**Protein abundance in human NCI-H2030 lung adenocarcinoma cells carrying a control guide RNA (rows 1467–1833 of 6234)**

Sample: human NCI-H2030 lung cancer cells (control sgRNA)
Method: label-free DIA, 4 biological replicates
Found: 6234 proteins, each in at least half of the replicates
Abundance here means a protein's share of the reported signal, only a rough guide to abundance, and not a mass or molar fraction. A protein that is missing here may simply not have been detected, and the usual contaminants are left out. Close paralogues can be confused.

AK1 – Adenylate kinase isoenzyme 1	100 ppm
TRIP10 – Cdc42-interacting protein 4	100 ppm
PEPD – Xaa-Pro dipeptidase	100 ppm
PMPCB – Mitochondrial-processing peptidase subunit beta	100 ppm
PRPF31 – U4/U6 small nuclear ribonucleoprotein Prp31	100 ppm
U2SURP – U2 snRNP-associated SURP motif-containing protein	100 ppm
STAT1 – Signal transducer and activator of transcription 1-alpha/beta	100 ppm
CCS – Copper chaperone for superoxide dismutase	100 ppm
ANKRD2 – Ankyrin repeat domain-containing protein 2	100 ppm
HEXIM1 – Protein HEXIM1	100 ppm
FKBP11 – Peptidyl-prolyl cis-trans isomerase FKBP11	100 ppm
TK2 – Thymidine kinase 2, mitochondrial	100 ppm
DDX47 – Probable ATP-dependent RNA helicase DDX47	100 ppm
NIP7 – 60S ribosome subunit biogenesis protein NIP7 homolog	100 ppm
LIMA1 – LIM domain and actin-binding protein 1	100 ppm
RPL37A – Large ribosomal subunit protein eL43	100 ppm
LAP3 – Cytosol aminopeptidase	100 ppm
DNAJB11 – DnaJ homolog subfamily B member 11	100 ppm
PSIP1 – PC4 and SFRS1-interacting protein	100 ppm
SCP2 – Sterol carrier protein 2	100 ppm
RRP9 – U3 small nucleolar RNA-interacting protein 2	100 ppm
NUDT1 – Oxidized purine nucleoside triphosphate hydrolase	100 ppm
ERAP1 – Endoplasmic reticulum aminopeptidase 1	100 ppm
EIF4E – Eukaryotic translation initiation factor 4E	100 ppm
IGF2BP2 – Insulin-like growth factor 2 mRNA-binding protein 2	100 ppm
RPRD1B – Regulation of nuclear pre-mRNA domain-containing protein 1B	100 ppm
AFG3L2 – Mitochondrial inner membrane m-AAA protease component AFG3L2	100 ppm
THEM6 – Protein THEM6	100 ppm
SPCS3 – Signal peptidase complex subunit 3	100 ppm
DENR – Density-regulated protein	100 ppm
EIF2B2 – Translation initiation factor eIF2B subunit beta	100 ppm
DRG1 – Developmentally-regulated GTP-binding protein 1	100 ppm
MICOS10 – MICOS complex subunit MIC10	100 ppm
FAM114A1 – Protein NOXP20	100 ppm
MRPL46 – Large ribosomal subunit protein mL46	100 ppm
EIF1B/EIF1 – Eukaryotic translation initiation factor 1b	100 ppm
TUBG1 – Tubulin gamma-1 chain	100 ppm
CUL4B – Cullin-4B	100 ppm
RHOT2 – Mitochondrial Rho GTPase 2	100 ppm
ERG28 – Ergosterol biosynthetic protein 28 homolog	100 ppm
PITRM1 – Presequence protease, mitochondrial	100 ppm
EPDR1 – Mammalian ependymin-related protein 1	100 ppm
TDP2 – Tyrosyl-DNA phosphodiesterase 2	100 ppm
DFFA – DNA fragmentation factor subunit alpha	100 ppm
PPP1R14B – Protein phosphatase 1 regulatory subunit 14B	100 ppm
MOV10 – Helicase MOV-10	100 ppm
STX7 – Syntaxin-7	100 ppm
MRPL47 – Large ribosomal subunit protein uL29m	100 ppm
HERC2 – E3 ubiquitin-protein ligase HERC2	100 ppm
HAGH – Hydroxyacylglutathione hydrolase, mitochondrial	100 ppm
CHD4 – Chromodomain-helicase-DNA-binding protein 4	100 ppm
COQ6 – Ubiquinone biosynthesis monooxygenase COQ6, mitochondrial	100 ppm
PI4KA – Phosphatidylinositol 4-kinase alpha	100 ppm
SF3B4 – Splicing factor 3B subunit 4	100 ppm
ENAH – Protein enabled homolog	100 ppm
DDX42 – ATP-dependent RNA helicase DDX42	100 ppm
LUC7L2 – Putative RNA-binding protein Luc7-like 2	99 ppm
VPS4A – Vacuolar protein sorting-associated protein 4A	99 ppm
CREB1/ATF1 – Cyclic AMP-responsive element-binding protein 1	99 ppm
GRSF1 – G-rich sequence factor 1	99 ppm
CD2BP2 – CD2 antigen cytoplasmic tail-binding protein 2	99 ppm
FTO – Alpha-ketoglutarate-dependent dioxygenase FTO	99 ppm
TNKS1BP1 – 182 kDa tankyrase-1-binding protein	99 ppm
NDUFB10 – NADH dehydrogenase [ubiquinone] 1 beta subcomplex subunit 10	99 ppm
G3BP2 – Ras GTPase-activating protein-binding protein 2	99 ppm
KIFC1 – Kinesin-like protein KIFC1	98 ppm
GRWD1 – Glutamate-rich WD repeat-containing protein 1	98 ppm
MAPK3 – Mitogen-activated protein kinase 3	98 ppm
FHOD1 – FH1/FH2 domain-containing protein 1	98 ppm
ACOT9 – Acyl-coenzyme A thioesterase 9, mitochondrial	98 ppm
CBFB – Core-binding factor subunit beta	98 ppm
EMG1 – Ribosomal RNA small subunit methyltransferase NEP1	98 ppm
IPO9 – Importin-9	98 ppm
PURA – Transcriptional activator protein Pur-alpha	98 ppm
BPHL – Serine hydrolase BPHL	98 ppm
CSTF1 – Cleavage stimulation factor subunit 1	98 ppm
MRTO4 – mRNA turnover protein 4 homolog	98 ppm
NCLN – BOS complex subunit NCLN	97 ppm
ACY1 – Aminoacylase-1	97 ppm
ALDH16A1 – Aldehyde dehydrogenase family 16 member A1	97 ppm
RPF2 – Ribosome production factor 2 homolog	97 ppm
NAPA – Alpha-soluble NSF attachment protein	97 ppm
NDUFAF3 – NADH dehydrogenase [ubiquinone] 1 alpha subcomplex assembly factor 3	97 ppm
SLK – STE20-like serine/threonine-protein kinase	97 ppm
STAU1 – Double-stranded RNA-binding protein Staufen homolog 1	97 ppm
ARL2 – ADP-ribosylation factor-like protein 2	97 ppm
ATP6V0A1 – V-type proton ATPase 116 kDa subunit a 1	97 ppm
MFF – Mitochondrial fission factor	97 ppm
SLC25A10 – Mitochondrial dicarboxylate carrier	97 ppm
UQCC1 – Ubiquinol-cytochrome c reductase complex assembly factor 1	97 ppm
EXOSC10 – Exosome complex component 10	97 ppm
SRP68 – Signal recognition particle subunit SRP68	97 ppm
SRC – Proto-oncogene tyrosine-protein kinase Src	96 ppm
UBLCP1 – Ubiquitin-like domain-containing CTD phosphatase 1	96 ppm
COPG2 – Coatomer subunit gamma-2	96 ppm
BPNT1 – 3'(2'),5'-bisphosphate nucleotidase 1	96 ppm
EPHX1 – Epoxide hydrolase 1	96 ppm
PPP2R5C/PPP2R5D – Serine/threonine-protein phosphatase 2A 56 kDa regulatory subunit gamma isoform	96 ppm
MESD – LRP chaperone MESD	96 ppm
PGRMC2 – Membrane-associated progesterone receptor component 2	96 ppm
RRAS – Ras-related protein R-Ras	96 ppm
MRPL22 – Large ribosomal subunit protein uL22m	96 ppm
SRPRB – Signal recognition particle receptor subunit beta	96 ppm
PMPCA – Mitochondrial-processing peptidase subunit alpha	96 ppm
UBQLN2 – Ubiquilin-2	96 ppm
PPP6R3 – Serine/threonine-protein phosphatase 6 regulatory subunit 3	96 ppm
MTPAP – Poly(A) RNA polymerase, mitochondrial	96 ppm
EIF2A – Eukaryotic translation initiation factor 2A	96 ppm
PLS1 – Plastin-1	96 ppm
FKBP9 – Peptidyl-prolyl cis-trans isomerase FKBP9	96 ppm
PCYT1A – Choline-phosphate cytidylyltransferase A	95 ppm
UFM1 – Ubiquitin-fold modifier 1	95 ppm
NIT2 – Omega-amidase NIT2	95 ppm
SSR4 – Translocon-associated protein subunit delta	95 ppm
ITGA5 – Integrin alpha-5	95 ppm
RPL26L1 – Ribosomal protein uL24-like	95 ppm
CPSF6 – Cleavage and polyadenylation specificity factor subunit 6	95 ppm
SYNJ2BP – Synaptojanin-2-binding protein	95 ppm
WDR77 – Methylosome protein WDR77	95 ppm
UBE2E1/UBE2E3/UBE2E2 – Ubiquitin-conjugating enzyme E2 E1	95 ppm
NDUFS7 – NADH dehydrogenase [ubiquinone] iron-sulfur protein 7, mitochondrial	95 ppm
STUB1 – E3 ubiquitin-protein ligase CHIP	95 ppm
ZC3H15 – Zinc finger CCCH domain-containing protein 15	95 ppm
WDR43 – WD repeat-containing protein 43	94 ppm
NMT1 – Glycylpeptide N-tetradecanoyltransferase 1	94 ppm
AQR – RNA helicase aquarius	94 ppm
ABCF2 – ATP-binding cassette sub-family F member 2	94 ppm
SCD – Stearoyl-CoA desaturase	94 ppm
SAMHD1 – Deoxynucleoside triphosphate triphosphohydrolase SAMHD1	94 ppm
SUPT5H – Transcription elongation factor SPT5	94 ppm
NENF – Neudesin	94 ppm
GPS1 – COP9 signalosome complex subunit 1	94 ppm
EMC2 – ER membrane protein complex subunit 2	94 ppm
SMC3 – Structural maintenance of chromosomes protein 3	94 ppm
EHD1 – EH domain-containing protein 1	94 ppm
MRPS34 – Small ribosomal subunit protein mS34	93 ppm
DNAJC17 – DnaJ homolog subfamily C member 17	93 ppm
XPO7 – Exportin-7	93 ppm
CUTC – Copper homeostasis protein cutC homolog	93 ppm
MISP – Mitotic interactor and substrate of PLK1	93 ppm
RDH10 – Retinol dehydrogenase 10	93 ppm
RIDA – 2-iminobutanoate/2-iminopropanoate deaminase	93 ppm
SEC63 – Translocation protein SEC63 homolog	93 ppm
AP3D1 – AP-3 complex subunit delta-1	93 ppm
POLR2E – DNA-directed RNA polymerases I, II, and III subunit RPABC1	93 ppm
PIGT – GPI-anchor transamidase component PIGT	92 ppm
UCHL3 – Ubiquitin carboxyl-terminal hydrolase isozyme L3	92 ppm
MRPL17 – Large ribosomal subunit protein bL17m	92 ppm
NCAPG – Condensin complex subunit 3	92 ppm
IDH3B – Isocitrate dehydrogenase [NAD] subunit beta, mitochondrial	92 ppm
MRPL37 – Large ribosomal subunit protein mL37	92 ppm
DHPS – Deoxyhypusine synthase	92 ppm
NCKAP1 – Nck-associated protein 1	92 ppm
PHPT1 – 14 kDa phosphohistidine phosphatase	92 ppm
MTMR11 – Myotubularin-related protein 11	92 ppm
COPS4 – COP9 signalosome complex subunit 4	92 ppm
ATP1B3 – Sodium/potassium-transporting ATPase subunit beta-3	92 ppm
DHCR7 – 7-dehydrocholesterol reductase	92 ppm
TMED5 – Transmembrane emp24 domain-containing protein 5	92 ppm
RSU1 – Ras suppressor protein 1	92 ppm
SH3BGRL – Adapter SH3BGRL	92 ppm
NOMO3/NOMO1 – BOS complex subunit NOMO3	92 ppm
NQO2 – Ribosyldihydronicotinamide dehydrogenase [quinone]	92 ppm
CD151 – CD151 antigen	91 ppm
NHERF1 – Na(+)/H(+) exchange regulatory cofactor NHE-RF1	91 ppm
TTC1 – Tetratricopeptide repeat protein 1	91 ppm
SLC25A12 – Electrogenic aspartate/glutamate antiporter SLC25A12, mitochondrial	91 ppm
DDX24 – ATP-dependent RNA helicase DDX24	91 ppm
BAG3 – BAG family molecular chaperone regulator 3	91 ppm
LSM7 – U6 snRNA-associated Sm-like protein LSm7	91 ppm
TRMT10C – tRNA methyltransferase 10 homolog C	91 ppm
NDUFB9 – NADH dehydrogenase [ubiquinone] 1 beta subcomplex subunit 9	91 ppm
SYNGR2 – Synaptogyrin-2	91 ppm
TMEM30A – Cell cycle control protein 50A	91 ppm
PON2 – Serum paraoxonase/arylesterase 2	91 ppm
PFDN5 – Prefoldin subunit 5	91 ppm
CDC5L – Cell division cycle 5-like protein	91 ppm
YAP1 – Transcriptional coactivator YAP1	91 ppm
NHP2 – H/ACA ribonucleoprotein complex subunit 2	90 ppm
SMARCA5 – SWI/SNF-related matrix-associated actin-dependent regulator of chromatin subfamily A member 5	90 ppm
USO1 – General vesicular transport factor p115	90 ppm
MKI67 – Proliferation marker protein Ki-67	90 ppm
NEMF – Ribosome quality control complex subunit NEMF	90 ppm
NDUFB1 – NADH dehydrogenase [ubiquinone] 1 beta subcomplex subunit 1	90 ppm
GCH1 – GTP cyclohydrolase 1	89 ppm
CYP4F11 – Cytochrome P450 4F11	89 ppm
FMNL1 – Formin-like protein 1	89 ppm
CSNK2A2 – Casein kinase II subunit alpha'	89 ppm
HEATR5A – HEAT repeat-containing protein 5A	89 ppm
SHC1 – SHC-transforming protein 1	89 ppm
ARHGAP17 – Rho GTPase-activating protein 17	89 ppm
DCTN1 – Dynactin subunit 1	89 ppm
OSBP – Oxysterol-binding protein 1	89 ppm
RIPK2 – Receptor-interacting serine/threonine-protein kinase 2	89 ppm
GRN – Progranulin	89 ppm
SETD3 – Actin-histidine N-methyltransferase	89 ppm
CMBL – Carboxymethylenebutenolidase homolog	89 ppm
TST – Thiosulfate sulfurtransferase	89 ppm
HSPA4L – Heat shock 70 kDa protein 4L	88 ppm
NDUFAF2 – NADH dehydrogenase [ubiquinone] 1 alpha subcomplex assembly factor 2	88 ppm
PPP2R5D – Serine/threonine-protein phosphatase 2A 56 kDa regulatory subunit delta isoform	88 ppm
DNM3 – Dynamin-3	88 ppm
RAB3GAP1 – Rab3 GTPase-activating protein catalytic subunit	88 ppm
RAC1 – Ras-related C3 botulinum toxin substrate 1	88 ppm
RPL7L1 – Ribosomal protein uL30-like	88 ppm
MRPS11 – Small ribosomal subunit protein uS11m	88 ppm
RBM12 – RNA-binding protein 12	88 ppm
AHNAK2 – Protein AHNAK2	88 ppm
CPSF7 – Cleavage and polyadenylation specificity factor subunit 7	88 ppm
COPS6 – COP9 signalosome complex subunit 6	88 ppm
GSTZ1 – Maleylacetoacetate isomerase	88 ppm
GABPA – GA-binding protein alpha chain	88 ppm
NCBP1 – Nuclear cap-binding protein subunit 1	88 ppm
HSDL2 – Hydroxysteroid dehydrogenase-like protein 2	88 ppm
KDM5C – Lysine-specific demethylase 5C	87 ppm
SPART – Spartin	87 ppm
SCFD1 – Sec1 family domain-containing protein 1	87 ppm
GIPC1 – PDZ domain-containing protein GIPC1	87 ppm
SRSF2 – Serine/arginine-rich splicing factor 2	87 ppm
TXNRD2 – Thioredoxin reductase 2, mitochondrial	87 ppm
LPP – Lipoma-preferred partner	87 ppm
PFN3 – Profilin-3	87 ppm
VPS25 – Vacuolar protein-sorting-associated protein 25	87 ppm
HCCS – Holocytochrome c-type synthase	87 ppm
PPIF – Peptidyl-prolyl cis-trans isomerase F, mitochondrial	86 ppm
TTC28 – Tetratricopeptide repeat protein 28	86 ppm
MVD – Diphosphomevalonate decarboxylase	86 ppm
P3H1 – Prolyl 3-hydroxylase 1	86 ppm
CAPN2 – Calpain-2 catalytic subunit	86 ppm
DDX6 – Probable ATP-dependent RNA helicase DDX6	86 ppm
BABAM2 – BRISC and BRCA1-A complex member 2	86 ppm
COLGALT2 – Procollagen galactosyltransferase 2	86 ppm
POFUT1 – GDP-fucose protein O-fucosyltransferase 1	85 ppm
MTCH1 – Mitochondrial carrier homolog 1	85 ppm
DHTKD1 – 2-oxoadipate dehydrogenase complex component E1	85 ppm
CSTF3 – Cleavage stimulation factor subunit 3	85 ppm
SSU72 – RNA polymerase II subunit A C-terminal domain phosphatase SSU72	85 ppm
HDAC1 – Histone deacetylase 1	85 ppm
TCERG1 – Transcription elongation regulator 1	85 ppm
IDI1 – Isopentenyl-diphosphate Delta-isomerase 1	85 ppm
PSMD9 – 26S proteasome non-ATPase regulatory subunit 9	85 ppm
SMU1 – WD40 repeat-containing protein SMU1	85 ppm
ERH – Enhancer of rudimentary homolog	85 ppm
OPA1 – Dynamin-like GTPase OPA1, mitochondrial	85 ppm
C8orf82 – UPF0598 protein C8orf82	85 ppm
SNX2 – Sorting nexin-2	85 ppm
TP53I3 – Quinone oxidoreductase PIG3	85 ppm
SEPTIN6 – Septin-6	85 ppm
COPS2 – COP9 signalosome complex subunit 2	85 ppm
PRAF2 – PRA1 family protein 2	85 ppm
PNN – Pinin	85 ppm
EML4 – Echinoderm microtubule-associated protein-like 4	84 ppm
KGD4 – Alpha-ketoglutarate dehydrogenase component 4	84 ppm
OGFR – Opioid growth factor receptor	84 ppm
DUSP23 – Dual specificity protein phosphatase 23	84 ppm
MPHOSPH6 – M-phase phosphoprotein 6	84 ppm
GPAT3 – Glycerol-3-phosphate acyltransferase 3	84 ppm
ATP6V1G1 – V-type proton ATPase subunit G 1	84 ppm
PNPLA6 – Patatin-like phospholipase domain-containing protein 6	84 ppm
ME1 – NADP-dependent malic enzyme	84 ppm
COPS3 – COP9 signalosome complex subunit 3	84 ppm
DYNC1LI1 – Cytoplasmic dynein 1 light intermediate chain 1	84 ppm
DDRGK1 – DDRGK domain-containing protein 1	84 ppm
DHX16 – Pre-mRNA-splicing factor ATP-dependent RNA helicase DHX16	84 ppm
PSMD5 – 26S proteasome non-ATPase regulatory subunit 5	83 ppm
EXOSC2 – Exosome complex component RRP4	83 ppm
POLR2C – DNA-directed RNA polymerase II subunit RPB3	83 ppm
CBX5 – Chromobox protein homolog 5	83 ppm
GLG1 – Golgi apparatus protein 1	83 ppm
MRPS24 – Small ribosomal subunit protein uS3m	83 ppm
RIOX1 – Ribosomal oxygenase 1	83 ppm
PCNX4 – Pecanex-like protein 4	83 ppm
SSR3 – Translocon-associated protein subunit gamma	83 ppm
MTREX – Exosome RNA helicase MTR4	83 ppm
POLE3 – DNA polymerase epsilon subunit 3	83 ppm
CRELD2 – Protein disulfide isomerase CRELD2	83 ppm
BABAM1 – BRISC and BRCA1-A complex member 1	83 ppm
HSD17B12 – Very-long-chain 3-oxoacyl-CoA reductase	83 ppm
PPP4C – Serine/threonine-protein phosphatase 4 catalytic subunit	83 ppm
MDP1 – Magnesium-dependent phosphatase 1	83 ppm
SMC1A – Structural maintenance of chromosomes protein 1A	83 ppm
EPB41L2 – Band 4.1-like protein 2	82 ppm
EMC1 – ER membrane protein complex subunit 1	82 ppm
OXCT1 – Succinyl-CoA:3-ketoacid coenzyme A transferase 1, mitochondrial	82 ppm
PRP4K – Serine/threonine-protein kinase PRP4 homolog	82 ppm
DDX23 – Probable ATP-dependent RNA helicase DDX23	82 ppm
GALK1 – Galactokinase	82 ppm
EXOC5 – Exocyst complex component 5	82 ppm
AFG2A – ATPase family gene 2 protein homolog A	82 ppm
SAR1B – Small COPII coat GTPase SAR1B	82 ppm
ITPK1 – Inositol-tetrakisphosphate 1-kinase	81 ppm
RALA – Ras-related protein Ral-A	81 ppm
NUP155 – Nuclear pore complex protein Nup155	81 ppm
UTRN – Utrophin	81 ppm
MLEC – Malectin	81 ppm
IRF3 – Interferon regulatory factor 3	81 ppm
NAA15 – N-alpha-acetyltransferase 15, NatA auxiliary subunit	81 ppm
CLU – Clusterin	81 ppm
NFS1 – Cysteine desulfurase	81 ppm
UNC45A – Protein unc-45 homolog A	81 ppm
CORO7 – Coronin-7	81 ppm
MORF4L2 – Mortality factor 4-like protein 2	81 ppm
DECR2 – Peroxisomal 2,4-dienoyl-CoA reductase [(3E)-enoyl-CoA-producing]	81 ppm
CDC123 – Translation initiation factor eIF2 assembly protein	81 ppm
COPS5 – COP9 signalosome complex subunit 5	81 ppm
BCL2L13 – Bcl-2-like protein 13	81 ppm
RFC4 – Replication factor C subunit 4	80 ppm
NDUFA2 – NADH dehydrogenase [ubiquinone] 1 alpha subcomplex subunit 2	80 ppm
IKBIP – Inhibitor of nuclear factor kappa-B kinase-interacting protein	80 ppm
TMEM245 – Transmembrane protein 245	80 ppm
NUP98 – Nuclear pore complex protein Nup98-Nup96	80 ppm
DARS2 – Aspartate--tRNA ligase, mitochondrial	80 ppm
CPOX – Oxygen-dependent coproporphyrinogen-III oxidase, mitochondrial	80 ppm
STAMBP – STAM-binding protein	80 ppm
TMED1 – Transmembrane emp24 domain-containing protein 1	80 ppm
NIPSNAP2 – Protein NipSnap homolog 2	80 ppm
MRPS27 – Small ribosomal subunit protein mS27	80 ppm
SRPRA – Signal recognition particle receptor subunit alpha	80 ppm
CMC2 – COX assembly mitochondrial protein 2 homolog	80 ppm
MRPL49 – Large ribosomal subunit protein mL49	80 ppm
ESYT1 – Extended synaptotagmin-1	80 ppm
ATXN3 – Ataxin-3	80 ppm
CZIB – CXXC motif containing zinc binding protein	79 ppm
DOCK5 – Dedicator of cytokinesis protein 5	79 ppm
TRAPPC3 – Trafficking protein particle complex subunit 3	79 ppm
VARS2 – Valine--tRNA ligase, mitochondrial	79 ppm
SNAP23 – Synaptosomal-associated protein 23	79 ppm
IWS1 – Protein IWS1 homolog	79 ppm
NOP16 – Nucleolar protein 16	79 ppm
AP2A2 – AP-2 complex subunit alpha-2	79 ppm
DIABLO – Diablo IAP-binding mitochondrial protein	79 ppm
CCNK – Cyclin-K	79 ppm
MRPL41 – Large ribosomal subunit protein mL41	79 ppm
AP3M1 – AP-3 complex subunit mu-1	79 ppm
PPM1F – Protein phosphatase 1F	79 ppm
HEATR1 – HEAT repeat-containing protein 1	79 ppm
SLC35B2 – Adenosine 3'-phospho 5'-phosphosulfate transporter 1	78 ppm
THOP1 – Thimet oligopeptidase	78 ppm
PDS5A – Sister chromatid cohesion protein PDS5 homolog A	78 ppm
DIAPH2 – Protein diaphanous homolog 2	78 ppm
MRPL19 – Large ribosomal subunit protein bL19m	78 ppm
CD47 – Leukocyte surface antigen CD47	78 ppm
EXOC7 – Exocyst complex component 7	78 ppm
ELOVL5 – Very long chain fatty acid elongase 5	78 ppm
NDUFA9 – NADH dehydrogenase [ubiquinone] 1 alpha subcomplex subunit 9, mitochondrial	78 ppm
ATP2B1/ATP2B4 – Plasma membrane calcium-transporting ATPase 1	78 ppm
IFT27 – Intraflagellar transport protein 27 homolog	77 ppm
TWF1 – Twinfilin-1	77 ppm
MRPL54 – Large ribosomal subunit protein mL54	77 ppm
HSP90AB4P – Putative heat shock protein HSP 90-beta 4	77 ppm
SRPK1 – SRSF protein kinase 1	77 ppm
PAWR – PRKC apoptosis WT1 regulator protein	77 ppm
NEK9 – Serine/threonine-protein kinase Nek9	77 ppm
EHD2 – EH domain-containing protein 2	77 ppm
SRP72 – Signal recognition particle subunit SRP72	77 ppm
PRPF3 – U4/U6 small nuclear ribonucleoprotein Prp3	77 ppm
GTF2A2 – Transcription initiation factor IIA subunit 2	77 ppm
ASL – Argininosuccinate lyase	77 ppm
DNAJA1 – DnaJ homolog subfamily A member 1	76 ppm
MTHFD1L – Monofunctional C1-tetrahydrofolate synthase, mitochondrial	76 ppm
THUMPD1 – THUMP domain-containing protein 1	76 ppm
NUP50 – Nuclear pore complex protein Nup50	76 ppm
NAA50 – N-alpha-acetyltransferase 50	76 ppm
NUP205 – Nuclear pore complex protein Nup205	76 ppm
CFDP1 – Craniofacial development protein 1	76 ppm
ENSA – Alpha-endosulfine	76 ppm
PSMB8 – Proteasome subunit beta type-8	76 ppm